NTM (Neurotrimin) in Homo sapiens

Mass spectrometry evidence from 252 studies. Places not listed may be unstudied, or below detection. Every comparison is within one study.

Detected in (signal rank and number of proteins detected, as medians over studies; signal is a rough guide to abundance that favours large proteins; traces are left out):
* iPSC-derived dopaminergic neurons — rank 360 of 8800 (1 study)
* temporal cortex — rank 290 of 4800 (2 studies, 250 to 320)
* cerebrospinal fluid — rank 120 of 720 (33 studies, middle half 100 to 170)
* brainstem — rank 330 of 4000 (1 study)
* hippocampal graft (Homo sapiens with Mus musculus) — rank 520 of 7600 (1 study)
* olfactory bulb — rank 380 of 3000 (2 studies, 180 to 570)
* dentate gyrus — rank 540 of 4900 (1 study)
* premotor cortex — rank 500 of 3700 (1 study)
* motor cortex — rank 460 of 3000 (1 study)
* cerebellar cortex — rank 330 of 1500 (1 study)
* cerebellum — rank 550 of 3700 (5 studies, 280 to 670)
* skin mast cells — rank 490 of 2900 (1 study)
* substantia nigra — rank 550 of 3200 (4 studies, 490 to 780)
* vitreous humor — rank 250 of 640 (3 studies, 170 to 280)
* dorsolateral prefrontal cortex — rank 560 of 2800 (1 study)
* urine — rank 390 of 1300 (8 studies, middle half 310 to 420)
* cerebral cortex — rank 770 of 4600 (6 studies, 230 to 1800)
* aqueous humor — rank 320 of 740 (6 studies, 150 to 440)
* frontal cortex — rank 700 of 3500 (6 studies, 380 to 1100)
* hippocampus — rank 780 of 4100 (4 studies, 540 to 1500)
* brain — rank 870 of 4500 (4 studies, 840 to 1100)
* white matter — rank 600 of 2000 (6 studies, 490 to 720)
* occipital cortex — rank 840 of 3800 (1 study)
* spinal cord — rank 390 of 820 (1 study)
* entorhinal cortex — rank 960 of 4800 (1 study)
* high-grade glioma — rank 960 of 4600 (1 study)
* lymph node perfusate — rank 550 of 1500 (1 study)
* bronchoalveolar lavage fluid — rank 620 of 1800 (3 studies, 460 to 680)
* striatum — rank 420 of 840 (1 study)
* blood serum — rank 340 of 520 (1 study)
* parietal cortex — rank 940 of 3700 (1 study)
* medulla oblongata — rank 840 of 2900 (1 study)
* brain organoids (Homo sapiens with Oropouche virus) — rank 1200 of 5200 (1 study)
* retina — rank 1000 of 4100 (2 studies, 750 to 1300)
* subplate — rank 480 of 830 (1 study)
* astrocytes — rank 1300 of 5600 (1 study)
* middle temporal gyrus — rank 980 of 3200 (1 study)
* sensorimotor cortex — rank 990 of 3200 (1 study)
* cerebellar white matter — rank 520 of 890 (1 study)
* iPSC-derived neurons — rank 1500 of 6900 (3 studies, 540 to 2400)
* giant cell tumor of bone cells — rank 1600 of 7000 (1 study)
* myotubes — rank 1400 of 4800 (1 study)
* astrocytes (Homo sapiens with Severe acute respiratory syndrome coronavirus 2) — rank 1500 of 5600 (1 study)
* CA1 region of hippocampus — rank 1400 of 5300 (1 study)
* astrocytes (Homo sapiens with Human immunodeficiency virus 1 with Severe acute respiratory syndrome coronavirus 2) — rank 1500 of 5600 (1 study)
* right atrial appendage — rank 1300 of 3900 (1 study)
* cortical organoids — rank 1400 of 4900 (3 studies, 1300 to 1600)
* temporal lobe — rank 1200 of 3800 (1 study)
* mesenchymal stem cells — rank 1800 of 7500 (1 study)
* perirhinal cortex — rank 1500 of 4900 (1 study)
* prefrontal cortex — rank 870 of 1600 (3 studies, 650 to 910)
* adipose tissue mast cells — rank 1200 of 3000 (1 study)
* subcutaneous adipose tissue — rank 1400 of 3900 (3 studies, 650 to 2000)
* midbrain organoids — rank 1100 of 2500 (1 study)
* iPSC-derived neuronal cells — rank 2100 of 7600 (1 study)
* 3D bone model — rank 1400 of 3300 (1 study)
* myoblasts (Homo sapiens with Zika virus) — rank 1400 of 3300 (1 study)
* myoblasts — rank 1500 of 3400 (1 study)
* iPSC-derived midbrain dopaminergic neurons — rank 2100 of 6800 (2 studies, 1800 to 2500)
* SaOS-2 cells — rank 2400 of 7000 (1 study)
* cerebral organoids — rank 2300 of 6500 (6 studies, 970 to 2700)
* amygdala — rank 1200 of 1700 (1 study)
* meninges — rank 1400 of 2400 (1 study)
* thoracic aorta — rank 2500 of 6800 (1 study)
* glioblastoma — rank 2400 of 6400 (3 studies, 680 to 6800)
* iPSC-derived cortical neurons — rank 2300 of 5500 (2 studies, 1600 to 3100)
* visceral adipose tissue — rank 1600 of 2300 (1 study)
* bone marrow mesenchymal stem cells — rank 2400 of 5500 (2 studies, 2100 to 2700)
* bone marrow mesenchymal stromal cells — rank 2500 of 5800 (1 study)
* lentoid bodies — rank 3100 of 8700 (1 study)
* Purkinje cells — rank 2000 of 3400 (1 study)
* osteoblasts — rank 3000 of 7100 (1 study)
* skin fibroblasts — rank 2900 of 6400 (2 studies, 2300 to 3400)
* pluripotent stem cell-derived neurons — rank 2300 of 4100 (1 study)
* keratinocytes — rank 2500 of 4900 (1 study)
* pancreatic tumor — rank 3400 of 8200 (2 studies, 1900 to 4800)
* TT cells — rank 3400 of 8100 (1 study)
* induced neurons — rank 3400 of 8100 (2 studies, 2500 to 4300)
* N/TERT-1 keratinocytes — rank 3100 of 6900 (1 study)
* MRC-5 cells (Homo sapiens with Simian adenovirus Y25 with Severe acute respiratory syndrome coronavirus 2) — rank 3000 of 5900 (1 study)
* MRC-5 cells — rank 3000 of 5900 (1 study)
* fibroblasts — rank 3300 of 6800 (1 study)
* RH36 cells — rank 2600 of 4300 (1 study)
* MD55A3 cells — rank 3600 of 7700 (1 study)
* U2OS cells — rank 3600 of 7400 (7 studies, 1300 to 4900)
* craniopharyngioma — rank 3000 of 5300 (1 study)
* iPSC-derived neural cells — rank 3800 of 8300 (1 study)
* right atrium — rank 3000 of 5200 (2 studies, 2900 to 3200)
* medulloblastoma — rank 3800 of 8200 (1 study)
* iPSC-derived astrocytes — rank 3500 of 6900 (2 studies, 3100 to 3900)
* dental pulp stem cells — rank 2800 of 4400 (1 study)
* medulloblastoma tumor — rank 3900 of 8300 (1 study)
* lung — rank 3700 of 7300 (4 studies, 2100 to 5900)
* RPE-1 cells — rank 3000 of 4600 (1 study)
* metastatic pancreatic ductal adenocarcinoma tumor — rank 3700 of 7000 (1 study)
* colon — rank 3000 of 4400 (2 studies, 1200 to 4700)
* dermal fibroblasts — rank 3500 of 5800 (5 studies, 2600 to 5100)
* Hs 578T cells — rank 3500 of 5800 (1 study)
* 1BR3-hTERT cells — rank 4000 of 7400 (1 study)
* ERα-CALUX cells — rank 3200 of 4700 (1 study)
* hTERT RPE-1 cells — rank 4200 of 7800 (2 studies, 2600 to 5800)
* HT-1080 cells — rank 4400 of 8500 (2 studies, 3700 to 5100)
* DAOY cells — rank 4100 of 7000 (1 study)
* telencephalic organoids — rank 3900 of 5900 (1 study)
* glioma stem cells — rank 4800 of 8500 (2 studies, 4200 to 5400)
* HFFF-TERT fibroblasts (Homo sapiens with Human betaherpesvirus 5) — rank 4600 of 7800 (1 study)
* iPSC-derived cardiomyocytes — rank 4200 of 6500 (1 study)
* TIG-3 cells — rank 4400 of 6700 (1 study)
* fibroblasts (Homo sapiens with Human betaherpesvirus 5) — rank 4500 of 6900 (1 study)
* ARPE-19 cells — rank 5200 of 8300 (1 study)
* kidney tubular epithelial cells — rank 6100 of 9200 (1 study)
* foreskin fibroblasts — rank 6300 of 9000 (1 study)
* colorectal tumor — rank 6700 of 10000 (1 study)

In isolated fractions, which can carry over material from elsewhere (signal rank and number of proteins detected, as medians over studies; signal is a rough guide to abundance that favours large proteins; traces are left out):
* N/TERT keratinocytes, cell surface — rank 57 of 2800 (1 study)
* angular gyrus, sarkosyl-insoluble fraction — rank 210 of 7500 (1 study)
* cerebrospinal fluid, bead-enriched fraction — rank 78 of 880 (1 study)
* RPE-1 cells, cell-derived extracellular matrix — rank 130 of 1200 (1 study)
* cerebrospinal fluid, depleted of abundant proteins — rank 100 of 750 (3 studies, 98 to 110)
* white matter, extracellular vesicles — rank 280 of 3500 (1 study)
* prefrontal cortex, large extracellular vesicles — rank 160 of 1100 (1 study)
* angular gyrus, Sarkosyl-soluble fraction — rank 330 of 4000 (1 study)
* spinal cord, synaptoneurosomes — rank 450 of 5500 (1 study)
* hippocampus, RIPA buffer extract — rank 430 of 4200 (1 study)
* Brodmann area 39 cortex, sarkosyl-insoluble fraction — rank 230 of 1200 (1 study)
* retina, RIPA buffer extract — rank 460 of 4600 (1 study)
* mesenchymal stromal cells, extracellular vesicles — rank 330 of 2200 (1 study)
* bronchoalveolar lavage fluid, depleted of abundant proteins — rank 200 of 720 (1 study)
* middle frontal gyrus, membranes — rank 310 of 1700 (1 study)
* cerebrospinal fluid, extracellular vesicles — rank 290 of 1300 (1 study)
* bone marrow mesenchymal stromal cells, culture medium — rank 370 of 1900 (1 study)
* fibroblasts, culture medium — rank 310 of 1300 (1 study)
* frontal cortex, aggregate-depleted supernatant — rank 340 of 1500 (1 study)
* blood plasma, depleted of abundant proteins — rank 450 of 2000 (2 studies, 230 to 680)
* U2OS cells, mitochondrial membranes — rank 650 of 3600 (1 study)
* HF-TERT fibroblasts, cell surface (Homo sapiens with human cytomegalovirus) — rank 500 of 1700 (1 study)
* hippocampus, lysis buffer extract — rank 810 of 4300 (1 study)
* brain white matter, myelin — rank 920 of 4600 (1 study)
* myoblasts, membranes — rank 750 of 3000 (1 study)
* myotubes, culture medium — rank 690 of 2500 (1 study)
* U2OS cells, mitochondria-enriched membranes — rank 990 of 3900 (1 study)
* cerebral cortex, synaptoneurosomes — rank 1200 of 5400 (1 study)
* retina, lysis buffer extract — rank 1200 of 4400 (1 study)
* cerebral cortex, microvessels — rank 1700 of 6100 (1 study)

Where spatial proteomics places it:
* plasma membrane — U2OS cells, SGBS adipocytes

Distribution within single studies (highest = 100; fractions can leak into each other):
* thyroid cancer cells 100, bone cancer cell lines 26, pleura cancer cell lines 15, soft tissue cancer cell lines 9, down to endometrium cancer cell lines 1
* foreskin fibroblasts 100, embryonic stem cells 29, embryoid bodies 29
* TT cells 100
* white adipose tissue 100, adipocytes 41, stromal vascular fraction 21
* U2OS cells 100, RPE1 cells 31, HEK293T cells 3, HCT116 cells 2
* astrocytes membranes 100, GIN31 cells membranes 42, GIN8 cells membranes 20, GIN28 cells membranes 5

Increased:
* myelomeningocele vs healthy fetuses [amniotic fluid supernatant from human fetal pregnancies]: 1.9× (n=18)
* CHIR99021 vs untreated [concentrated conditioned medium of human bone marrow-derived multipotent stromal cells cultured in serum-free medium]: 1.7× (n=4)
* day 43 vs day 0 of differentiation [human cerebral organoids derived from stem cells]: 1.4× (n=4)
* day 70 vs day 0 of differentiation [human cerebral organoids derived from stem cells]: 3.4× (n=4)
* day 120 vs day 0 of differentiation [human cerebral organoids derived from stem cells]: 4× (n=4)
* cortical organoids (IDMA medium) vs undifferentiated iPSCs [10-week cortical organoids differentiated from human induced pluripotent stem cells vs human induced pluripotent stem cells (UCLiOO017-A-1 line)]: quantified only in IDMA organoid (n=3)
* cortical organoids (BrainPhys medium) vs undifferentiated iPSCs [10-week cortical organoids differentiated from human induced pluripotent stem cells vs human induced pluripotent stem cells (UCLiOO017-A-1 line)]: quantified only in BrainPhys organoid (n=3)
* 14 days of differentiation (PBS) vs undifferentiated [human neural stem cells differentiated in culture for 14 days vs human neural stem cells in culture]: 6.5× (n=3)
* cerebral amyloid angiopathy vs non-demented controls (Braak 0-3) [frontal cortex tissue homogenates from human donors]: 1.7× (n=5)
* CD44 siRNA knockdown vs control [human Hs578T breast cancer cells]: 1.3× (n=3)
* serum starvation (0.01% FBS, 1 day) vs complete medium [proliferative early-passage human IMR90 lung fibroblasts]: 2.8× (n=3)
* hydrogen peroxide (2 h, lysed 24 h later) vs untreated [proliferative early-passage human IMR90 lung fibroblasts]: 1.6× (n=3)
* Ngn2-induced neurons (18 days) vs hiPSCs [human hiPSC-derived Ngn2-induced neurons vs human hiPSCs]: 45× (n=2)
* day 15 vs day 9 of differentiation [human iPSC-derived NGN2-induced glial-free excitatory neurons (igNeurons) differentiated from iPSCs]: 7.1× (n=3)
* day 40 neurons vs undifferentiated iPSCs [human iPSC-derived NGN2-induced glial-free excitatory neurons (igNeurons) differentiated from iPSCs]: quantified only in Day 40 (n=3)
* day 7 of neuronal induction vs undifferentiated iPSCs [human iPSC-derived cells carrying doxycycline-inducible NGN2, cultured feeder-free]: 8.1× (n=3)
* day 14 of neuronal induction vs undifferentiated iPSCs [human iPSC-derived cells carrying doxycycline-inducible NGN2, cultured feeder-free]: 51× (n=3)
* day 14 of neuronal differentiation vs undifferentiated iPSCs [human KOLF2.1J iPSCs differentiated into neurons in culture]: 1.6× (n=5)
* day 21 of neuronal differentiation vs undifferentiated iPSCs [human KOLF2.1J iPSCs differentiated into neurons in culture]: 7.2× (n=5)
* day 28 of neuronal differentiation vs undifferentiated iPSCs [human KOLF2.1J iPSCs differentiated into neurons in culture]: 9.8× (n=5)
* day 34 vs day 22 of differentiation [kidney organoids differentiated from human induced pluripotent stem cells]: 17× (n=3)
* TGF-β1 (48 h) vs untreated [culture medium of human kidney PDGFRβ+ mesenchymal cells]: 1.4× (n=3)
* TGF-β1 (72 h) vs untreated [culture medium of human kidney PDGFRβ+ mesenchymal cells]: 1.6× (n=3)
* TGF-β1 (96 h) vs untreated [culture medium of human kidney PDGFRβ+ mesenchymal cells]: 1.6× (n=3)
* doxycycline-induced EWSR1-FLI1 knockdown vs untreated [human MHH-ES-1 Ewing sarcoma cells with doxycycline-inducible EWSR1-FLI1 shRNA]: 6.5× (n=3)
* 10 µM TBBPA vs DMSO (8 days) [in vitro differentiated human SGBS adipocytes]: 1.6× (n=4)
* day 60 vs day 40 [intact dorsal forebrain-enriched telencephalic organoids grown from human H9 embryonic stem cells]: 1.4× (n=3)
* day 90 vs day 60 [intact dorsal forebrain-enriched telencephalic organoids grown from human H9 embryonic stem cells]: 1.8× (n=3)
* 10 µM ALGERNON (72 h) vs untreated [human U251 glioblastoma cells]: 1.6× (n=3)
* etoposide-resistant WERI-ETOR vs parental WERI-RB1 [human WERI-RB1 retinoblastoma cells]: 6.2× (n=5)
* aging vs control [human WI-38 fibroblast cells]: 2.1×

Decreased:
* osteogenic induction for 14 days vs growth medium (day 0), mock control cells [human ASC/TERT1 adipose-derived mesenchymal stem cells carrying an empty vector]: 3.4× (n=3)
* COVID-19 patients vs healthy controls [high-abundance-protein-depleted serum from adult humans]: 1.6× (n=7)
* 0.1% blood spike-in vs no blood [cerebrospinal fluid from human donors]: 1.6× (n=4)
* 1% blood spike-in vs no blood [cerebrospinal fluid from human donors]: 3× (n=4)
* subarachnoid hemorrhage vs control [cerebrospinal fluid from human patients]: 1.9× (n=4)
* Torin plus ATR inhibitor vs Torin alone [cultured human cells (FamC set)]: 1.6× (n=4)
* Torin plus ATR inhibitor vs Torin alone [cultured human cells (FamB set)]: 1.6× (n=4)
* conversion into adipocyte-like cells vs non-converted fibroblasts [normal human dermal fibroblasts cultured in vitro]: quantified only in Fibroblasts (n=6)
* rosiglitazone vs solvent control [adipocytes differentiated in culture from stromal vascular fraction cells of human subcutaneous adipose tissue]: 2.3× (n=7)
* 5 µM FRB44 vs untreated [patient-derived GNS166 glioma stem cells cultured as adherent neural stem cell cultures]: 1.6× (n=4)
* vaccinia virus infection (18 h) vs mock [human HFFF-TERT fibroblasts, cell-surface glycoprotein enrichment]: 1.5× (n=2)
* elesclomol with CuCl2 vs vehicle (DMSO) [human HT-1080 fibrosarcoma cells]: 1.5× (n=3)
* Inflachromene (5 days) vs untreated [proliferative early-passage human IMR90 lung fibroblasts]: 2.7× (n=3)
* iPSC 201B7 vs parental dermal fibroblasts [human induced pluripotent stem cells 201B7 vs human dermal fibroblasts HDF1388 in culture]: 5.9× (n=3)
* pro-fibrotic conditions (no bFGF, higher seeding density) vs control (bFGF) [decellularized extracellular matrix deposited by iPSC-derived cardiac fibroblasts]: 2.2× (n=3)
* day 3 of neuronal differentiation vs undifferentiated iPSCs [human KOLF2.1J iPSCs differentiated into neurons in culture]: quantified only in day 0 (n=5)
* day 7 of neuronal differentiation vs undifferentiated iPSCs [human KOLF2.1J iPSCs differentiated into neurons in culture]: quantified only in day 0 (n=5)
* day 10 of neuronal differentiation vs undifferentiated iPSCs [human KOLF2.1J iPSCs differentiated into neurons in culture]: 1.7× (n=5)
* HSV-1 (MOI 1, 5 days) vs mock infection [human iPSC-derived (KOLF2.1J) neurons differentiated for 21 days]: 1.7× (n=3)
* IGF1 supplementation vs none, day 3 of differentiation [primary human myotubes differentiated in culture from skeletal muscle myoblasts in serum-free medium]: 1.7× (n=4)
* IGF1 supplementation vs none, day 5 of differentiation [primary human myotubes differentiated in culture from skeletal muscle myoblasts in serum-free medium]: 1.5× (n=4)
* IGF1 supplementation vs none, day 8 of differentiation [primary human myotubes differentiated in culture from skeletal muscle myoblasts in serum-free medium]: 1.6× (n=4)
* IGF1 supplementation vs none, day 9 of differentiation [primary human myotubes differentiated in culture from skeletal muscle myoblasts in serum-free medium]: 1.5× (n=4); this study has 2 more such comparisons
* SETDB1 knockdown vs control siRNA, both with TGFb1 [conditioned medium of immortalized Duchenne muscular dystrophy human myotubes]: 4.1× (n=3)
* fragile X syndrome vs control [neurons differentiated from human pluripotent stem cells]: 1.9× (n=4)
* CPSF6 knockdown vs non-silencing control, both at 37 °C [human U-2 OS osteosarcoma cells]: 2.3× (n=4)
* CPSF6 knockdown vs non-silencing control, both at 32 °C [human U-2 OS osteosarcoma cells]: 2.5× (n=4)
* CPSF6 knockdown vs non-silencing control, both at 39 °C [human U-2 OS osteosarcoma cells]: 2.4× (n=4)
* 32 °C vs 37 °C in non-silencing control cells [human U-2 OS osteosarcoma cells]: 1.5× (n=4)
* 32 °C vs 37 °C in CPSF6 knockdown cells [human U-2 OS osteosarcoma cells]: 1.7× (n=4)
* CKD stage 3 vs healthy controls [urine of adult people]: 3.4× (n=6)
* CKD stage 5 vs healthy controls [urine of adult people]: 15× (n=6)
* CKD stage 5 vs CKD stage 1 [urine of adult people]: 5.6× (n=9)
* recipients 4 weeks after transplantation vs donors before transplantation [urine of people in living kidney transplantation]: 5× (n=23)
* recipients 1 year after transplantation vs donors before transplantation [urine of people in living kidney transplantation]: 1.7× (n=4)

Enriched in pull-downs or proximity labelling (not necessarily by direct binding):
* anti-PD-L1 proximity biotinylation pull-down vs IgG1 isotype control [streptavidin pull-downs of surface proximity-biotinylated proteins from human BLM melanoma cells]: 4.6× (n=3)

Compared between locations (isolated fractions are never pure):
* primary adipocytes vs stromal vascular fraction [Homo sapiens]: 2× higher (n=7)
* density fraction 4 (endo-lysosomal-enriched EVs) vs fraction 1 (plasma membrane-enriched EVs) [extracellular vesicles isolated by density gradient from postmortem brain tissue of individuals with Alzheimer's disease]: 2.8× lower (n=8)
* density fraction 8 vs fraction 1 [extracellular vesicles isolated by density gradient from postmortem brain tissue of individuals with Alzheimer's disease]: 3.6× lower (n=5)
* isolated cerebral vessels vs bulk cortical tissue [cortical brain tissue of healthy adult humans]: 4.9× lower (n=4)
* extracellular vesicles vs input CSF [Homo sapiens cerebrospinal fluid]: 4.9× lower (n=2, technical repeats)
* foreskin fibroblasts vs HS980 embryonic stem cells [Homo sapiens]: 3.4× higher (n=3)
* nuclear vs cytoplasmic fraction, mock-infected [Homo sapiens foreskin fibroblasts]: quantified only in Nucleus mock (n=3)
* spinal cord vs cerebral cortex [formalin-fixed paraffin-embedded mid-gestation human fetal brain tissue (14-16 gestational weeks)]: 1.9× higher (n=6)
* fibroblast-like synoviocytes vs mesenchymal stromal cells [Homo sapiens]: 6× lower (n=5)
* whole adipose tissue vs stromal vascular fraction [Homo sapiens]: 5× higher (n=7)